== Negative-ion lipid species of the STSA canine cancer cell line ==

The STSA canine cancer cell line was grown in RPMI supplemented with fetal bovine serum, and its lipid extract was analysed by untargeted reversed-phase LC-MS using negative ionisation. Profiling was done across a panel of canine tumour lines to link membrane lipid composition with ferroptosis sensitivity. Ferroptosis depends on iron-catalysed peroxidation of polyunsaturated fatty acyl chains, especially in phosphatidylethanolamine.

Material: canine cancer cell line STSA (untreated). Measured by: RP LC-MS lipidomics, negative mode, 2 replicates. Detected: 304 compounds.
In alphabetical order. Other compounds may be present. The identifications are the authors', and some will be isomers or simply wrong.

* Arachidonic acid
* CL 16:0_16:1_16:1_18:1 (tentative); detected in 1 of 2
* CL 16:0_16:1_18:1_18:1
* CL 16:1_16:1_16:1_18:1 (tentative)
* CL 16:1_16:1_18:1_18:1
* CL 16:1_16:1_18:1_18:2
* CL 16:1_16:1_18:1_20:4 (tentative)
* CL 16:1_16:1_18:1_22:4 (tentative)
* CL 16:1_18:1_18:1_18:1
* CL 16:1_18:1_18:1_18:2
* CL 16:1_18:1_18:2_18:2
* CL 16:1_18:1_18:2_20:4
* CL 18:1_18:1_18:1_18:1
* CL 18:1_18:1_18:1_18:2
* CL 18:1_18:1_18:1_20:4 (tentative); detected in 1 of 2
* CL 18:1_18:1_18:2_18:2
* DHA
* Eicosatrienoic acid
* FA 18:1
* FA 18:2
* LPC 16:0
* LPC 16:1
* LPC 18:0
* LPC 18:1
* LPC O-16:0
* LPE 16:0
* LPE 16:1
* LPE 18:0
* LPE 18:1
* LPE 20:2
* LPE 20:4
* LPE 22:4
* LPE 22:5
* LPE 24:1
* LPE O-18:1
* LPE P-16:0
* LPE P-20:0
* LPG 16:0; detected in 1 of 2
* LPG 18:1
* LPG 22:6
* LPI 18:0
* LPI 18:1
* LPI 20:3
* LPI 20:4
* LPS 18:1
* Palmitic acid
* PC 14:0_14:0
* PC 14:0_15:0
* PC 14:0_16:0
* PC 14:0_16:1
* PC 14:1_16:1
* PC 14:1_20:4
* PC 15:0_16:0
* PC 15:0_16:1
* PC 15:1_16:1
* PC 15:1_18:2
* PC 16:0_16:0
* PC 16:0_16:1
* PC 16:0_17:1
* PC 16:0_18:0
* PC 16:0_18:1
* PC 16:0_18:3
* PC 16:0_20:0
* PC 16:0_20:3
* PC 16:0_20:4
* PC 16:0_20:5
* PC 16:0_22:1
* PC 16:0_22:6
* PC 16:0_24:1
* PC 16:1_16:1
* PC 16:1_17:1
* PC 16:1_18:1
* PC 16:1_18:2
* PC 16:1_18:3
* PC 16:1_20:4
* PC 16:1_20:5
* PC 16:1_22:6
* PC 17:0_18:0
* PC 17:1_18:1
* PC 17:1_20:2
* PC 17:1_20:4
* PC 18:0_18:1
* PC 18:0_18:3
* PC 18:0_18:4
* PC 18:0_20:4
* PC 18:0_20:5
* PC 18:0_22:3
* PC 18:0_22:4
* PC 18:0_22:5
* PC 18:0_22:6
* PC 18:0_24:4
* PC 18:1_18:1
* PC 18:1_18:2
* PC 18:1_19:0
* PC 18:1_19:1
* PC 18:1_20:1
* PC 18:1_20:2
* PC 18:1_20:4
* PC 18:1_20:5
* PC 18:1_22:1
* PC 18:1_22:2
* PC 18:1_22:4
* PC 18:1_22:5
* PC 18:1_22:6
* PC 18:1_24:0
* PC 18:1_24:1
* PC 18:1_24:2
* PC 19:0_20:2
* PC 20:1_20:3
* PC 20:3_20:4
* PC 20:4_20:4
* PC 20:4_22:5; detected in 1 of 2
* PC O-16:0/14:0
* PC O-16:0/16:0
* PC O-16:0/16:1
* PC O-16:0/20:4
* PC O-16:0/22:1
* PC O-16:1/18:1
* PC O-18:0/16:0
* PC O-18:0/18:1
* PC O-18:0/20:4
* PC O-18:0/22:1
* PC O-18:0/22:4
* PC O-18:1/16:0
* PC O-18:1/16:1
* PC O-18:1/20:4
* PC O-20:0/16:0
* PC O-22:0/16:0
* PC P-16:0/16:0
* PC P-16:0/20:4
* PC P-16:1/18:1
* PC P-16:1/20:4
* PC P-16:1/22:4
* PC P-18:1/20:4
* PE 14:0_16:0
* PE 14:0_16:1
* PE 14:0_20:4
* PE 16:0/16:0
* PE 16:0_16:1
* PE 16:0_17:1
* PE 16:0_18:0
* PE 16:0_18:1
* PE 16:0_18:3
* PE 16:0_20:3
* PE 16:0_20:4
* PE 16:0_20:5
* PE 16:0_22:6
* PE 16:1_16:1
* PE 16:1_17:1
* PE 16:1_18:1
* PE 16:1_18:2
* PE 16:1_20:3
* PE 16:1_20:4
* PE 16:1_22:6
* PE 17:0_18:0
* PE 17:0_20:3
* PE 17:0_20:4
* PE 17:1_18:1
* PE 18:0_18:1
* PE 18:0_18:2
* PE 18:0_20:1
* PE 18:0_20:2
* PE 18:0_20:4
* PE 18:0_20:5
* PE 18:0_22:4
* PE 18:0_22:5
* PE 18:0_22:6
* PE 18:0_24:4
* PE 18:0_24:5 (tentative)
* PE 18:1/18:1
* PE 18:1_18:2
* PE 18:1_19:0
* PE 18:1_20:1
* PE 18:1_20:2; detected in 1 of 2
* PE 18:1_20:4
* PE 18:1_20:5
* PE 18:1_22:0
* PE 18:1_22:1
* PE 18:1_22:6
* PE 18:1_24:0
* PE 18:1_24:1
* PE 18:2_24:1
* PE 19:0_20:2
* PE 20:0_20:4
* PE 20:2_22:2
* PE 20:4_22:0
* PE 20:4_24:0
* PE 20:4_24:1
* PE O-16:0/18:1
* PE O-16:0/20:2
* PE O-16:1/16:1
* PE O-16:1/18:1
* PE O-18:0/20:2
* PE O-18:0/20:3
* PE O-18:0/22:2
* PE O-18:1/18:1
* PE O-18:1/20:0
* PE O-18:1/20:1
* PE O-18:1/20:2
* PE O-18:1/22:0
* PE O-18:1/22:1
* PE O-18:1/22:2
* PE O-18:1/22:4
* PE O-20:1/16:0
* PE O-20:1/22:4
* PE O-22:1/20:4
* PE P-16:0/17:1
* PE P-16:0/18:3
* PE P-16:0/20:4
* PE P-16:0/20:5
* PE P-16:0/22:4
* PE P-16:1/20:4
* PE P-18:0/17:1
* PE P-18:0/19:1
* PE P-18:0/20:4
* PE P-18:0/20:5
* PE P-18:0/22:5
* PE P-18:1/16:1
* PE P-18:1/18:1
* PE P-18:1/18:2
* PE P-18:1/20:2
* PE P-18:1/20:4
* PE P-18:1/20:5
* PE P-18:1/22:2
* PE P-18:1/22:4
* PE P-18:1/22:5
* PE P-18:1/22:6
* PE P-20:0/20:4
* PE P-20:0/22:6
* PE P-20:1/22:1
* PE P-20:1/22:2
* PE P-20:1/22:5
* PE P-22:1/20:4
* PG 16:0_22:6
* PG 16:1_22:6
* PG 18:1/18:1
* PG 18:1_18:2
* PG 18:1_22:5
* PG 18:2_22:6
* PG 20:3_22:6
* PG 22:6_22:6
* PI 14:1_18:0
* PI 16:0_18:1
* PI 16:0_20:3
* PI 16:0_20:4
* PI 16:0_22:6
* PI 16:0_24:4
* PI 16:1_16:1
* PI 16:1_18:1
* PI 16:1_20:4
* PI 17:0_20:4
* PI 18:0_18:1
* PI 18:0_18:2
* PI 18:0_20:4
* PI 18:0_22:3
* PI 18:0_22:4
* PI 18:0_22:6
* PI 18:1_18:1
* PI 18:1_20:2
* PI 18:1_20:3
* PI 18:1_20:4
* PI 18:1_20:5
* PI 18:1_22:5
* PI 18:1_22:6
* PI O-18:1_20:4
* PS 14:0_16:0; detected in 1 of 2
* PS 16:0_16:0
* PS 16:0_16:1
* PS 16:0_18:0
* PS 16:0_20:3
* PS 16:0_20:4
* PS 16:1_18:1
* PS 16:1_19:1
* PS 17:1_18:0
* PS 18:0_18:1
* PS 18:0_20:1
* PS 18:0_20:2
* PS 18:0_20:3
* PS 18:0_22:4
* PS 18:0_24:6
* PS 18:1_18:1
* PS 18:1_18:2
* PS 18:1_18:4
* PS 18:1_19:1
* PS 18:1_20:4
* PS 18:1_22:0
* PS 18:1_22:1
* PS 18:1_24:0
* PS 18:1_24:1
* PS 18:2_20:3
* PS 19:1_20:4 (tentative)
* PS 20:1_20:2
* PS 20:3_20:3
* PS 20:3_20:4
* PS 20:3_22:6
* PS 20:4_24:1
* PS O-16:1_20:4
* PS O-18:1_16:1
* PS O-18:1_18:1
* PS O-18:1_20:4
* PS P-18:1_16:1
* PS P-18:1_18:1
* PS P-18:1_20:4
* Stearic acid

An ether-linked lysophosphatidylcholine (LPC O-16:0) is detected here in addition to ether and plasmalogen PE and PC species, many of which carry arachidonoyl (20:4) chains. Cardiolipins appear mostly as species with 16:1, 18:1 and 18:2 chains.